**Rattus norvegicus Golgi-associated PDZ and coiled-coil motif-containing protein (Gopc)**

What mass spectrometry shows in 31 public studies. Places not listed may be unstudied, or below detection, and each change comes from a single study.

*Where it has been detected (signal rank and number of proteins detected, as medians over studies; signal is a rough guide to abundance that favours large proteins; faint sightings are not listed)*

cerebellum molecular layer	rank 1000 of 5100 (1 study)
cerebellar white matter	rank 1200 of 4900 (1 study)
submandibular gland	rank 1400 of 4700 (1 study)
cultured neuronal cells	rank 1700 of 6300 (1 study)
bone marrow mesenchymal stromal cells	rank 2100 of 7300 (1 study)
spermatids	rank 1900 of 4200 (1 study)
INS-1E cells	rank 3000 of 10000 (1 study)
spermatocytes	rank 2000 of 4300 (1 study)
kidney tubules	rank 2400 of 5900 (1 study)
hippocampus	rank 2800 of 6800 (4 studies, 2200 to 3300)
NR8383 cells	rank 2600 of 6000 (1 study)
heart primordium	rank 2900 of 7200 (1 study)
primitive heart tube	rank 2900 of 7100 (1 study)
liver	rank 2600 of 5600 (2 studies, 2400 to 2700)
oligodendrocyte precursor cells	rank 2000 of 3400 (1 study)
trigeminal ganglion	rank 2500 of 4800 (1 study)
kidney	rank 3200 of 7300 (3 studies, 2500 to 3400)
heart	rank 3100 of 6500 (2 studies, 2900 to 3300)
glomerulus	rank 3100 of 6200 (1 study)
cortical neurons	rank 2800 of 4700 (1 study)
INS-1 cells	rank 3000 of 5000 (1 study)
frontal cortex	rank 3200 of 5800 (2 studies, 2100 to 4400)
testis	rank 3200 of 5600 (1 study)
lung	rank 4200 of 7600 (2 studies, 3200 to 5300)
spinal cord	rank 4000 of 6900 (2 studies, 3600 to 4400)
neurointermediate lobe of pituitary	rank 4300 of 7000 (1 study)

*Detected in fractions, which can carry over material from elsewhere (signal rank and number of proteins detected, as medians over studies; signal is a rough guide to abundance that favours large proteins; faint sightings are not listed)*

INS-1E cells, cytoplasm	rank 1700 of 6800 (1 study)

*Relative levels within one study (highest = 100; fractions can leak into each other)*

fractions of INS-1E cells: cytoplasm 100, whole 46, nucleus 8, membranes 7

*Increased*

membrane-enriched fraction of rat L6 myoblast cell line differentiated into myotubes; 3 days of differentiation vs undifferentiated myoblasts: 1.3x (n=3)
membrane-enriched fraction of rat L6 myoblast cell line differentiated into myotubes; 7-day myotubes vs undifferentiated myoblasts: 1.4x (n=3)

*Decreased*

angiotumoroids of primary rat breast tumor cells co-cultured with adipose-derived microvascular fragments in low-attachment culture vs spheroids of rat adipose-derived microvascular fragments grown in low-attachment culture; angiotumoroid (tumor cells plus microvascular fragments) vs microvascular fragment spheroid: 1.6x (n=4)
rat INS-1E insulinoma cells; thapsigargin 200 nM (16 h) vs untreated: 1.4x (n=2)
rat INS-1E insulinoma cells; thapsigargin 200 nM (24 h) vs untreated: 1.4x (n=2)

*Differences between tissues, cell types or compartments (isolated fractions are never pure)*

Rattus norvegicus INS-1E cells; cytoplasm vs total lysate: 1.7x higher (n=3)
Rattus norvegicus INS-1E cells; membrane fraction vs total lysate: 8.6x lower (n=3)
Rattus norvegicus INS-1E cells; nucleus vs total lysate: 6.3x lower (n=3)